Homo sapiens NOL12, Nucleolar protein 12

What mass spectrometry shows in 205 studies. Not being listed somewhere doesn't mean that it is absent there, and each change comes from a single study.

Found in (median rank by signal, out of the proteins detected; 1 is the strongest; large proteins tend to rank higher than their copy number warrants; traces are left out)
- colorectal tumor  no. 1800 of 10000 (1 study)
- blastocyst  no. 1400 of 5800 (1 study)
- Flp-In T-REx 293 cells  no. 2100 of 8300 (1 study)
- OMM2.5 cells  no. 1700 of 3400 (1 study)
- Flp-In 293 cells  no. 2500 of 7700 (1 study)
- tumor pericytes  no. 2400 of 5600 (1 study)
- BeWo b30 cells  no. 1900 of 3300 (1 study)
- OV231 cells  no. 2800 of 7200 (1 study)
- germinal vesicle oocytes  no. 2700 of 6000 (1 study)
- SW480 cells  no. 3200 of 7900 (5 studies, 3000 to 6300)
- hESC-derived organoids  no. 3100 of 7200 (1 study)
- NLF cells  no. 2200 of 3600 (1 study)
- 1321N1 cells  no. 3900 of 11000 (1 study)
- T-REx-293 cells  no. 3600 of 8900 (1 study)
- CD4+ T cells  no. 3400 of 7700 (1 study)
- SEM cells  no. 3500 of 8100 (1 study)
- SUM159PT cells  no. 3200 of 6800 (2 studies, 3000 to 3400)
- 293T cells  no. 3400 of 7600 (1 study)
- 293T cells (Homo sapiens with Severe acute respiratory syndrome coronavirus 2)  no. 3400 of 7600 (1 study)
- BE(2)-C cells  no. 3400 of 7400 (1 study)
- Huh7 cells (Homo sapiens with Severe acute respiratory syndrome coronavirus 2)  no. 3500 of 7600 (1 study)
- SK-MEL-239 cells  no. 2700 of 4700 (1 study)
- PEO1 cells  no. 3200 of 6300 (1 study)
- MCF7 cells  no. 3800 of 8600 (3 studies, 2800 to 5700)
- peripheral blood AML blasts  no. 3000 of 5500 (1 study)
- lymphoma cell lines  no. 4000 of 9100 (1 study)
- SK-MEL-28 cells  no. 4400 of 11000 (1 study)
- HEK293 Flp-In cells  no. 3900 of 8400 (1 study)
- MEG-01 cells  no. 3700 of 7400 (1 study)
- EBC-1 cells  no. 3600 of 7100 (1 study)
- A549 cells (Homo sapiens with Influenza A virus)  no. 4000 of 8800 (2 studies, 3300 to 4800)
- KM12C cells  no. 3500 of 6800 (1 study)
- Burkitt lymphoma tumor  no. 3000 of 4900 (1 study)
- SK-MEL-147 cells  no. 3900 of 8000 (1 study)
- NBL-S cells  no. 2700 of 3900 (1 study)
- melanoma cells  no. 3800 of 7400 (1 study)
- THP-1 cells  no. 3500 of 6400 (3 studies, 2700 to 4300)
- MDA-MB-468 cells  no. 4100 of 8800 (2 studies, 3400 to 4900)
- RC-K8 cells  no. 4000 of 7800 (1 study)
- RKO cells  no. 3800 of 7100 (4 studies, 2200 to 4300)
- A549-ACE2 cells (Homo sapiens with Severe acute respiratory syndrome coronavirus 2)  no. 3200 of 5200 (1 study)
- HEK293T cells  no. 3900 of 7300 (14 studies, middle half 3200 to 4600)
- HEK293 cells  no. 3800 of 7200 (22 studies, middle half 3300 to 4100)
- AML cells  no. 3800 of 6600 (1 study)
- SW620 cells  no. 3800 of 6800 (3 studies, 3200 to 5200)
- Calu-3 cells  no. 4000 of 7400 (1 study)
- cancer cell lines  no. 4000 of 7300 (1 study)
- OCI-Ly1 cells  no. 4200 of 7900 (1 study)
- LS180 cells  no. 4900 of 11000 (1 study)
- KM12 cells  no. 3800 of 6700 (1 study)
- SW1463 cells  no. 4400 of 8600 (1 study)
- HT-29 cells  no. 4000 of 7100 (2 studies, 3500 to 4500)
- PANC-1 cells  no. 4300 of 8200 (2 studies, 2800 to 5900)
- BLM cells  no. 4200 of 7700 (1 study)
- Jurkat cells  no. 4400 of 8400 (3 studies, 4100 to 5500)
- mobilized peripheral blood CD34+ cells  no. 4400 of 8300 (1 study)
- MDA-MB-231 cells  no. 4700 of 9300 (4 studies, 3900 to 5800)
- A549-ACE2 cells  no. 3500 of 5100 (1 study)
- K562 cells  no. 4200 of 7500 (11 studies, middle half 3200 to 4600)
- colon cancer cells  no. 3800 of 6100 (1 study)
- HAP1 cells  no. 4300 of 7600 (5 studies, 2100 to 6000)
- OVCAR-3 cells  no. 4200 of 7300 (1 study)
- A431 cells  no. 4400 of 8000 (2 studies, 3600 to 5200)
- HepG2 cells  no. 4400 of 7800 (9 studies, middle half 4200 to 4700)
- A375 cells  no. 4000 of 6500 (8 studies, middle half 2900 to 4400)
- MIA PaCa-2 cells  no. 4400 of 7700 (2 studies, 4300 to 4500)
- H460 cells  no. 4000 of 6500 (1 study)
- U2OS cells  no. 4400 of 7800 (4 studies, 3700 to 6900)
- THP-1 macrophages  no. 4200 of 7100 (1 study)
- Calu-3 cells (Homo sapiens with Severe acute respiratory syndrome coronavirus 2)  no. 4300 of 7400 (1 study)
- KM12SM cells  no. 4100 of 6700 (1 study)
- Huh7 cells  no. 4300 of 7400 (7 studies, 2600 to 6100)
- MCF10A cells  no. 4300 of 7300 (4 studies, 3300 to 5000)
- THP-1 macrophages (Homo sapiens with Vaccinia virus)  no. 4300 of 7200 (1 study)
- HT-1080 cells  no. 4700 of 8500 (2 studies, 4300 to 5100)
- HCT116 cells  no. 4600 of 8300 (7 studies, 4000 to 6300)
- OV81.2 cells  no. 4300 of 7200 (1 study)
- DLD-1 cells  no. 4900 of 9300 (2 studies, 3400 to 6400)
- trophectoderm-like cells  no. 4700 of 8600 (1 study)
- T cells  no. 3700 of 5400 (1 study)
- LPS141 cells  no. 4600 of 8200 (1 study)
- LNCaP cells  no. 4100 of 6300 (1 study)
- NCI-H2030 cells  no. 4100 of 6200 (1 study)
- KYSE-270 cells  no. 4700 of 8300 (1 study)
- stem cell-derived cerebral organoids  no. 3900 of 5600 (1 study)
- 22Rv1 cells  no. 4200 of 6600 (2 studies, 4000 to 4400)
- leukemic stem/progenitor cells  no. 4600 of 7800 (1 study)
- pericytes (Homo sapiens with Severe acute respiratory syndrome coronavirus 2)  no. 4200 of 6500 (1 study)
- H1299 cells  no. 4600 of 7500 (2 studies, 4100 to 5100)
- colorectal cancer organoids  no. 4200 of 6200 (1 study)
- 1BR3-hTERT cells  no. 4600 of 7400 (1 study)
- colon organoids  no. 4600 of 7500 (1 study)
- OVCAR-8 cells  no. 4400 of 6600 (1 study)
- BT-549 cells  no. 4600 of 7500 (1 study)
- pericytes (Homo sapiens with Human immunodeficiency virus 1 with Severe acute respiratory syndrome coronavirus 2)  no. 4300 of 6500 (1 study)
- NCI-H1975 cells  no. 4800 of 7900 (1 study)
- SNU-C5 cells (Homo sapiens with Escherichia coli)  no. 5200 of 9100 (1 study)
- prostate cancer cells  no. 5300 of 9600 (1 study)
- SU.86.86 cells  no. 4800 of 7900 (1 study)
- induced pluripotent stem cells  no. 4800 of 7900 (5 studies, 3900 to 6000)
- Caco-2 cells (Homo sapiens with Severe acute respiratory syndrome coronavirus 2)  no. 4800 of 7400 (1 study)
- Caco-2 cells  no. 4800 of 7400 (1 study)
- U937 cells  no. 4500 of 6400 (1 study)
- MM.1S cells  no. 4700 of 6900 (2 studies, 4600 to 4700)
- SK-MEL-2 cells  no. 5000 of 8000 (1 study)
- D283 Med cells  no. 5500 of 9600 (1 study)
- Ramos cells  no. 4700 of 6800 (1 study)
- NALM-6 cells  no. 5100 of 8100 (1 study)
- LNCaP AI cells  no. 4700 of 6700 (1 study)
- Huh7 cells (Homo sapiens with MERS coronavirus)  no. 4700 of 6900 (1 study)
- SNU-C5 cells  no. 5100 of 8000 (1 study)
- HaCaT cells  no. 5400 of 9000 (2 studies, 4500 to 6300)
- A549 cells  no. 5200 of 8200 (6 studies, 3300 to 5600)
- QBI-293 cells  no. 4800 of 7000 (1 study)
- MFM223 and MDA-MB-231 cells  no. 4800 of 6900 (1 study)
- HMy2.C1R cells  no. 5100 of 7700 (1 study)
- LS1034 cells  no. 5200 of 7900 (1 study)
- WM239A cells  no. 5000 of 7200 (1 study)
- SH-SY5Y cells  no. 5700 of 8900 (6 studies, 3600 to 6200)
- Mast97 cells  no. 5700 of 8700 (1 study)
- NCI-H929 cells  no. 5700 of 8500 (1 study)
- iPSC-derived cardiomyocytes  no. 7200 of 11000 (1 study)
- Merkel cell carcinoma xenograft tumor (Homo sapiens with Mus musculus)  no. 7300 of 11000 (1 study)

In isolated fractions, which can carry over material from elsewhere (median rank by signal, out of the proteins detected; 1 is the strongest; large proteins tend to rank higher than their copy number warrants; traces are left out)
- HEK293T cells, microsomes  no. 1100 of 6400 (1 study)
- HEK293 cells, chromatin  no. 1200 of 4500 (1 study)

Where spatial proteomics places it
- high-density nucleosol, including ribosome  HCC827 cells, NCI-H322 cells, U251 cells
- nucleolus  HEK293 cells

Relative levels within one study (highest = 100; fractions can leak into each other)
- BT-549 cells 100, HCC1937 cells 90, HCC1569 cells 76, SK-BR-3 cells 67, down to MCF7 cells 44
- CAL-51 cells 100, HCC1143 cells 79, SUM149PT cells 55, BT-20 cells 50, down to HCC1419 cells 38
- HLF cells 100, HuH-1 cells 83, HuH-6 cells 53, PLC/PRF/5 cells 49, down to SNU-182 cells 15
- NCI-H2030 cells 100, SK-MEL-147 cells 99, BLM cells 81, Jurkat cells 81, down to MCF7 cells 31
- HLF cells 100, HuH-1 cells 84, Huh-6 cells 53, PLC/PRF/5 cells 49, down to PH5CM-LTb1 cells 13
- fractions of HEK293T cells: microsomes 100, REEP5-positive ER membrane vesicles 32, whole 26
- fractions of HEK293T cells: microsomes 100, SEC61b-positive ER membrane vesicles 58, whole 27

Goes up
- human A549 cells | NS1 G184R vs NS1 G184 virus (dsRNA-binding mutant, F103/M106 background) | 1.6x (n=6)
- primary human brain astrocytes cultured from healthy cortical tissue | HIV-1 and SARS-CoV-2 co-infection vs mock | 1.7x (n=3)
- human HMC3 microglial cells | narciclasine (24 h) vs DMSO | 2x (n=3)
- human induced pluripotent stem cells 201B7 vs human dermal fibroblasts HDF1388 in culture | iPSC 201B7 vs parental dermal fibroblasts | 5.6x (n=3)
- human induced pluripotent stem cells differentiated into keratinocytes in culture | passage 0 vs day 17 of differentiation | 2.9x (n=5)
- human THP-1 cells | Semliki Forest virus infection vs mock | quantified only in SFV infected (n=4)
- human THP-1 monocytic cells | 40 nM bis-HTE-dd-cGAMP for 18 h vs untreated | 1.9x (n=4)
- human UM-Chor1 chordoma cells expressing Cas9 | TBXT-inhibiting DARPin D4 vs control DARPin E3_5, both with non-targeting sgRNA | 1.9x (n=3)
- human UM-Chor1 chordoma cells expressing Cas9 | TBXT-inhibiting DARPin D4 vs control DARPin E3_5, both with IGFBP3 knockout | 1.8x (n=3)

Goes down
- human 1BR3-hTERT immortalized fibroblasts | 6 Gy irradiation (48 h) vs untreated, in PBRM1 knockout cells | 1.5x (n=2)
- differentiated epithelial cells of human colon organoids grown in vitro vs stem cells of human colon organoids grown in vitro | differentiated cells vs stem cells | 1.5x (n=3)
- 10-week cortical organoids differentiated from human induced pluripotent stem cells vs human induced pluripotent stem cells (UCLiOO017-A-1 line) | cortical organoids (IDMA medium) vs undifferentiated iPSCs | quantified only in iPSC (n=3)
- cultured human cells | FBL knockdown vs scrambled control, 96 h | 1.4x (n=3)
- human HEK293 cells | COX6B1 knockout vs wild type | 1.7x (n=3)
- human HEK293 cells | ATP5F1B knockout vs wild type | 2x (n=3)
- human HEK293 cells | SDHA knockout vs control | 1.9x (n=3)
- human HEK293T cells | chronic heat stress 39 °C for 4 days vs 37 °C, wild type | 2x (n=3)
- human HEK293T cells | chronic heat stress 39 °C for 4 days vs 37 °C, Hsp90α knockout | 2.3x (n=3)
- human HEK293T cells | chronic heat stress 39 °C for 4 days vs 37 °C, Hsp90β knockout | 5.9x (n=3)
- human HL-60 acute myeloid leukemia cells | venetoclax-azacitidine resistant subline vs parental | 3.8x (n=4)
- human Huh7 hepatoma cells | MERS-CoV infection (24 h) vs mock | 1.3x (n=3)
- NP-40-insoluble fraction of human IMR90 lung fibroblasts | replicative senescent vs proliferative | 1.7x (n=4)
- NP-40-insoluble fraction of human IMR90 lung fibroblasts | replicative senescent vs proliferative, both ATP-supplemented | 1.6x (n=4)
- proliferative early-passage human IMR90 lung fibroblasts | Inflachromene (5 days) vs untreated | 1.6x (n=3)
- human IMR90 lung fibroblasts | replicative senescence vs proliferative cells | 1.5x (n=4)
- H9 human embryonic stem cells differentiating into induced neurons by NGN2 induction | day 1 vs day 0 of neuronal differentiation | 1.3x (n=2)
- H9 human embryonic stem cells differentiating into induced neurons by NGN2 induction | day 2 vs day 0 of neuronal differentiation | 1.6x (n=2)
- H9 human embryonic stem cells differentiating into induced neurons by NGN2 induction | day 4 vs day 0 of neuronal differentiation | 1.6x (n=2)
- H9 human embryonic stem cells differentiating into induced neurons by NGN2 induction | day 6 vs day 0 of neuronal differentiation | 1.7x (n=2); this study has 3 more such comparisons
- human iPSC-derived cells carrying doxycycline-inducible NGN2, cultured feeder-free | day 7 of neuronal induction vs undifferentiated iPSCs | 4.4x (n=3)
- human iPSC-derived cells carrying doxycycline-inducible NGN2, cultured feeder-free | day 14 of neuronal induction vs undifferentiated iPSCs | 3.4x (n=3)
- human iPSC-derived endothelial cells vs human induced pluripotent stem cells | iPSC-derived endothelial cells (day 21) vs undifferentiated iPSCs | 4.2x (n=3)
- human KOLF2.1J iPSCs differentiated into neurons in culture | day 3 of neuronal differentiation vs undifferentiated iPSCs | 3.8x (n=5)
- human KOLF2.1J iPSCs differentiated into neurons in culture | day 7 of neuronal differentiation vs undifferentiated iPSCs | 3.2x (n=5)
- human Ff-I01 iPSCs differentiated into hepatocyte-like cells in 2D culture | day 21 of differentiation vs day 0 iPSCs | 2.3x (n=3)
- human LNCaP cells grown in charcoal-stripped serum medium | 10 nM R1881 vs ethanol vehicle | 1.7x (n=3)
- human MM.1S multiple myeloma cells | E14 (1 µM, 18 h) vs DMSO | 1.5x (n=4)
- human MOLM-14 acute myeloid leukemia cells | 100 nM crenolanib vs DMSO control | 1.9x (n=3)
- human MOLM-14 acute myeloid leukemia cells | crenolanib plus HPI-1 combination vs DMSO control | 1.5x (n=3)
- human OV231 ovarian cancer cells | wheldone (1 µM, 24 h) vs DMSO | 2.1x (n=3)
- human PaTu-8902 pancreatic cancer cells | 5 uM brequinar (7 days) vs DMSO | 1.4x (n=3)
- human PaTu-8988T pancreatic cancer cells | 5 uM brequinar (24 h) vs DMSO | 1.5x (n=3)
- human ReNcell neural stem cells differentiated into neurons | day 3 vs day 0 of neuronal induction, 2D culture | 2.2x (n=2)
- human ReNcell neural stem cells differentiated into neurons | day 8 vs day 0 of neuronal induction, 2D culture | 3.2x (n=2)
- human ReNcell neural stem cells differentiated into neurons | day 18 vs day 0 of neuronal induction, 2D culture | 3.1x (n=2)
- human ReNcell neural stem cells differentiated into neurons | day 3 vs day 0 of neuronal induction, 3D culture | 2.2x (n=2); this study has 2 more such comparisons
- in vitro differentiated human SGBS adipocytes | 10 µM TCBPA vs DMSO (8 days) | 1.9x (n=4)
- in vitro differentiated human SGBS adipocytes | 10 µM TCBPS vs DMSO (8 days) | 1.8x (n=4)
- PMA-differentiated human THP-1 macrophages | MVA infection (12 h) vs mock-infected (12 h) | 1.4x (n=2)
- PMA-differentiated human THP-1 macrophages | MVA infection with cytosine arabinoside (12 h) vs mock-infected (12 h) | 1.5x (n=2)
- human U1 promonocytic cells latently infected with HIV-1 | DON plus prostratin vs untreated | 1.4x (n=3)
- human U937 promonocytic cells | DON vs untreated | 1.8x (n=3)
- human U937 promonocytic cells | DON plus prostratin vs untreated | 2.2x (n=3)

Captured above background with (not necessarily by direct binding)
- tagged-bait pull-downs from human Flp-In T-REx 293 cells | ADAR1 p150 wild-type bait vs GFP control bait, no interferon | 5.6x (n=2)
- StrepTactin pull-downs from human HEK293 Flp-In T-REx cells | G73,74A FUBI-eS30-StHA pull-down vs HASt-GFP pull-down | quantified only in G73,74A mutant (n=3)
- StrepTactin pull-downs from human HEK293 Flp-In T-REx cells | G74V FUBI-eS30-StHA pull-down vs HASt-GFP pull-down | quantified only in G74V mutant (n=3)
- Strep-Tactin pull-downs from human HEK293T cell lysate | H1.2 pull-down vs empty beads | quantified only in H1.2 (n=3)
- human 293T cells | organic solvent extraction followed by Ti4+-IMAC capture vs total cell lysate | 14x (n=3)
- anti-FLAG pull-downs from human HEK293T cells transfected with N-terminal Strep-Flag-tagged constructs | CEP70 CC1-2 fragment pull-down vs RAF1 control pull-down | quantified only in CEP70 CC1-2 (n=6)
- anti-FLAG pull-downs from human HEK293T cells | FLAG-SpCas9 wild type pull-down vs FLAG empty vector | quantified only in Cas9 WT (n=3)

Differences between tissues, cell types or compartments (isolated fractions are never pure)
- Homo sapiens A549 cells | late vs early endosomes, infected without amphotericin B | 2.1x lower (n=3)
- Homo sapiens foreskin fibroblasts | nuclear vs cytoplasmic fraction, mock-infected | quantified only in Nucleus mock (n=3)
- human HEK293T cells expressing cleavable epitope-tagged REEP5 | microsomes vs cell lysate | 3.7x higher (n=3)
- human HEK293T cells expressing cleavable epitope-tagged SEC61b | microsomes vs cell lysate | 3.5x higher (n=3)

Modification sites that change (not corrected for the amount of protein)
- S139 and/or S140 phosphorylation (Q9UGY1): human SW-480 colorectal adenocarcinoma cells | LB-100 (4 µM, 12 h) vs untreated | 2x lower (n=4)